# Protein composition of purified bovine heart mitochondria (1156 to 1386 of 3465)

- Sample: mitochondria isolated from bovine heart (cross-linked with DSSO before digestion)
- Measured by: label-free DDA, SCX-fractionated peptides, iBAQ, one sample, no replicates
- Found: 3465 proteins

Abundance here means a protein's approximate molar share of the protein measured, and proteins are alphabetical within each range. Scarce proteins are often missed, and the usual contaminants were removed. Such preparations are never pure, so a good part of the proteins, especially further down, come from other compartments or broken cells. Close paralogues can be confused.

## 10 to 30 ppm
gene	description
A0A3Q1LLK4	Uncharacterized protein
A1BG	Alpha-1B-glycoprotein
ACAD8	Isobutyryl-CoA dehydrogenase, mitochondrial
ACSL4	Acyl-CoA synthetase long chain family member 4
AGL	Amylo-alpha-1, 6-glucosidase, 4-alpha-glucanotransferase
AIFM2	Ferroptosis suppressor protein 1
AKAP12	A-kinase anchoring protein 12
AKR7A2	Aldo_ket_red domain-containing protein
AP2A1	AP-2 complex subunit alpha
AP2S1	AP-2 complex subunit sigma
APPL2	Adaptor protein, phosphotyrosine interacting with PH domain and leucine zipper 2
ARCN1	Coatomer subunit delta
ARL3	ADP-ribosylation factor-like protein 3
ARL8A	ADP ribosylation factor like GTPase 8A
ARPC2	Actin-related protein 2/3 complex subunit 2
ARPC3	Actin-related protein 2/3 complex subunit 3
ARPC4	Actin-related protein 2/3 complex subunit 4
ATL3	Atlastin GTPase 3
ATP1B4	Protein ATP1B4
BAG3	BCL2 associated athanogene 3
BAK1	BCL2-antagonist/killer 1
BASP1	Brain acid soluble protein 1
BCAT2	Branched-chain-amino-acid aminotransferase, mitochondrial
BTF3	Transcription factor BTF3
BZW2	Basic leucine zipper and W2 domains 2
C10H15orf61	Chromosome 10 C15orf61 homolog
CA14	Carbonic anhydrase 14
CAPNS1	Calpain small subunit 1
CARD19	Caspase recruitment domain-containing protein 19
CBX3	CBX3 protein
CCT2	T-complex protein 1 subunit beta
CD151	CD151 antigen
CD74	CD74 molecule
CDH2	Cadherin-2
CHMP4B	CHMP4B protein
CHP1	Calcineurin B homologous protein 1
CHTOP	Chromatin target of PRMT1 protein
CISD2	CDGSH iron-sulfur domain-containing protein 2
CLTB	Clathrin light chain B
CNN3	Calponin-3
COL14A1	Collagen type XIV alpha 1 chain
COPZ1	Coatomer subunit zeta-1
CSRP1	Cysteine and glycine-rich protein 1
CYBRD1	Cytochrome b reductase 1
DBH	Dopamine beta-hydroxylase
DCTN1	Dynactin subunit 1
DDX31	RNA helicase
DDX3X	DEAD-box helicase 3 X-linked
DHRS11	Dehydrogenase/reductase SDR family member 11
DIABLO	Diablo IAP-binding mitochondrial protein
DNAJA2	DnaJ homolog subfamily A member 2
DNAJB6	DnaJ homolog subfamily B member 6
DNAJC30	DnaJ (Hsp40) homolog, subfamily C, member 30
DYNC1H1	Dynein cytoplasmic 1 heavy chain 1
DYNC1I2	Cytoplasmic dynein 1 intermediate chain 2
ECPAS	Ecm29 proteasome adaptor and scaffold
EEF1G	Elongation factor 1-gamma
EIF2S2	Eukaryotic translation initiation factor 2 subunit 2
EIF4A2	Eukaryotic initiation factor 4A-II
EMILIN1	Elastin microfibril interfacer 1
ENDOG	Endonuclease G, mitochondrial
EPB41	Protein 4.1
ERGIC1	Endoplasmic reticulum-golgi intermediate compartment 1
ERP44	Endoplasmic reticulum resident protein 44
F1MY81	ANK_REP_REGION domain-containing protein
FAM3C	Protein FAM3C
FBXL4	F-box/LRR-repeat protein 4
FDX2	Ferredoxin-2, mitochondrial
FSCN1	Fascin
FUNDC1	FUN14 domain-containing protein 1
GALNT2	Polypeptide N-acetylgalactosaminyltransferase
GATB	Glutamyl-tRNA(Gln) amidotransferase subunit B, mitochondrial
GBA1	Lysosomal acid glucosylceramidase
GCLM	Glutamate--cysteine ligase regulatory subunit
GLG1	Golgi glycoprotein 1
GNG11	Guanine nucleotide-binding protein G(I)/G(S)/G(O) subunit gamma-11
GOLGA7	Golgin subfamily A member 7
GOT1	Aspartate aminotransferase, cytoplasmic
GPI	Glucose-6-phosphate isomerase
GRHPR	Glyoxylate and hydroxypyruvate reductase
GSR	Glutathione reductase
HDGFL3	HDGF like 3
HDHD2	Haloacid dehalogenase-like hydrolase domain-containing protein 2
HMGCL	Hydroxymethylglutaryl-CoA lyase, mitochondrial
HMOX2	Heme oxygenase (Decycling) 2
HNRPC	Heterogeneous nuclear ribonucleoprotein C (C1/C2)
HSCB	HscB mitochondrial iron-sulfur cluster cochaperone
HSD17B4	Hydroxysteroid (17-beta) dehydrogenase 4
IQGAP1	IQ motif containing GTPase activating protein 1
ITGA5	Integrin alpha-5
ITGA6	Integrin subunit alpha 6
ITM2B	Integral membrane protein 2B
JCHAIN	Immunoglobulin J chain
KHDRBS1	KH RNA binding domain containing, signal transduction associated 1
KPNB1	Karyopherin subunit beta 1
LAMA4	Laminin subunit alpha 4
LIMS1	LIM and senescent cell antigen-like-containing domain protein
LNPK	Endoplasmic reticulum junction formation protein lunapark
LOC100297222	Uncharacterized protein
LOC100299281	Quinone oxidoreductase-like protein 2
LOC100848132	Chymotrypsinogen A
LOC618737	Bone marrow stromal antigen 2
LRRC47	Leucine rich repeat containing 47
MAPRE2	Microtubule-associated protein RP/EB family member 2
MATR3	Uncharacterized protein
MCART1	MCART1 protein
MCAT	Malonyl-CoA-acyl carrier protein transacylase
MCEE	Methylmalonyl-CoA epimerase, mitochondrial
MCUR1	CCDC90A protein
MFF	Mitochondrial fission factor
MLEC	MLEC protein
MPV17	Mitochondrial inner membrane protein Mpv17
MRPL28	Large ribosomal subunit protein bL28m
MRPL32	Large ribosomal subunit protein bL32m
MRPS33	Small ribosomal subunit protein mS33
MRPS34	Small ribosomal subunit protein mS34
MTDH	Metadherin
MTRF1L	Peptide chain release factor 1-like, mitochondrial
MXRA7	Uncharacterized protein
MYH14	Myosin heavy chain 14
MYH3	MYH3 protein
MYL9	Myosin regulatory light polypeptide 9
MYOM1	Myomesin-1
NAPA	Alpha-soluble NSF attachment protein
NAT14	Probable N-acetyltransferase 14
NCBP2-AS2	Uncharacterized protein
NCEH1	Neutral cholesterol ester hydrolase 1
NES	Nestin
NPTN	Neuroplastin
NRAS	NRAS protein
NTPCR	Cancer-related nucleoside-triphosphatase homolog
PALM	Paralemmin
PARP1	Poly [ADP-ribose] polymerase 1
PARS2	Prolyl-tRNA synthetase 2, mitochondrial
PARVB	PARVB protein
PCBP2	Poly(rC) binding protein 2
PCYOX1	Prenylcysteine oxidase 1
PDE2A	cGMP-dependent 3',5'-cyclic phosphodiesterase
PDK3	Protein-serine/threonine kinase
PEA15	Phosphoprotein enriched in astrocytes 15
PECAM1	Platelet endothelial cell adhesion molecule
PGRMC1	Membrane-associated progesterone receptor component 1
PHKA1	Phosphorylase b kinase regulatory subunit
PIGS	GPI-anchor transamidase component PIGS
PIK3R1	Phosphatidylinositol 3-kinase regulatory subunit alpha
PLAC9	Placenta-specific protein 9
PLPBP	Pyridoxal phosphate homeostasis protein
POLDIP2	DNA polymerase delta interacting protein 2
PPIL1	Peptidyl-prolyl cis-trans isomerase-like 1
PPP2CA/PPP2CB	Serine/threonine-protein phosphatase 2A catalytic subunit alpha isoform
PRKAB2	Protein kinase AMP-activated non-catalytic subunit beta 2
PSME1	Proteasome activator complex subunit 1
PTGIS	Prostacyclin synthase
PUS1	tRNA pseudouridine synthase
PYGM	Glycogen phosphorylase, muscle form
PYROXD2	Pyridine nucleotide-disulfide oxidoreductase domain-containing protein 2
RAB23	RAB23, member RAS oncogene family
RAB31	RAB31, member RAS oncogene family
RAN	GTP-binding nuclear protein Ran
RBBP4	Histone-binding protein RBBP4
RBMX	RNA-binding motif protein, X chromosome
RCN2	Reticulocalbin 2
RCN3	Reticulocalbin-3
RIDA	2-iminobutanoate/2-iminopropanoate deaminase
RPIA	Ribose-5-phosphate isomerase
RPL17	Large ribosomal subunit protein uL22
RPL31	Large ribosomal subunit protein eL31
RPL37A	Large ribosomal subunit protein eL43
RPL5	Large ribosomal subunit protein uL18
RPS12	Small ribosomal subunit protein eS12
RPS15A	Small ribosomal subunit protein uS8
RPS19	Small ribosomal subunit protein eS19
RPS24	Small ribosomal subunit protein eS24
RPS3A	Small ribosomal subunit protein eS1
RPS4	Small ribosomal subunit protein eS4
RRAD	GTP-binding protein
RRAS2	RAS related 2
RTRAF	Chromosome 14 open reading frame 166 ortholog
S100A4	Protein S100-A4
SAR1B	Small COPII coat GTPase SAR1B
SCARB2	Scavenger receptor class B member 2
SCP2	Sterol carrier protein 2
SEC13	Protein SEC13 homolog
SEC62	SEC62 homolog, preprotein translocation factor
SEPTIN2	Septin-2
SEPTIN7	Septin-7
SERBP1	SERPINE1 mRNA binding protein 1
SERPINB1	Leukocyte elastase inhibitor
SERPINF1	Pigment epithelium-derived factor
SLC25A10	Uncharacterized protein
SLC25A19	Mitochondrial thiamine pyrophosphate carrier
SLC25A21	Mitochondrial 2-oxodicarboxylate carrier
SLC25A29	Mitochondrial basic amino acids transporter
SLC25A42	Solute carrier family 25 member 42
SLC2A4	Solute carrier family 2, facilitated glucose transporter member 4
SLC44A2	Choline transporter-like protein 2
SLC9A3R2	Na(+)/H(+) exchange regulatory cofactor NHE-RF
SNRPD1	Small nuclear ribonucleoprotein Sm D1
SPCS3	Signal peptidase complex subunit 3
SRPRB	SRP receptor subunit beta
SRSF3	Serine/arginine-rich splicing factor 3
ST13	TPR_REGION domain-containing protein
SULT1A1	Sulfotransferase 1A1
SUN2	Sad1 and UNC84 domain containing 2
SUPV3L1	SUPV3L1 protein
TAMM41	Phosphatidate cytidylyltransferase, mitochondrial
TAPBP	TAP binding protein
TCAP	Telethonin
TECRL	Trans-2,3-enoyl-CoA reductase-like
TERF2IP	Telomeric repeat-binding factor 2-interacting protein 1
TGFBI	Transforming growth factor-beta-induced protein ig-h3
THNSL1	Threonine synthase like 1
TIMM10B	Mitochondrial import inner membrane translocase subunit Tim10 B
TIMM8A	Mitochondrial import inner membrane translocase subunit Tim8 A
TM9SF2	Transmembrane 9 superfamily member
TMCO1	Calcium load-activated calcium channel
TMED1	Transmembrane emp24 domain-containing protein 1
TMED7	TMED7 protein
TMEM43	Uncharacterized protein
TMEM69	Uncharacterized protein
TMOD3	Uncharacterized protein
TMX3	TMX3 protein
TPD52L2	TPD52 like 2
TRAPPC3	Trafficking protein particle complex subunit
TRMT10C	tRNA methyltransferase 10 homolog C
TTC19	Tetratricopeptide repeat domain 19
TUBB6	Tubulin beta-6 chain
UBE2V1/UBE2V2	Ubiquitin-conjugating enzyme E2 variant 1
USO1	General vesicular transport factor p115
VAMP8	Vesicle-associated membrane protein 8
WDR1	WD repeat-containing protein 1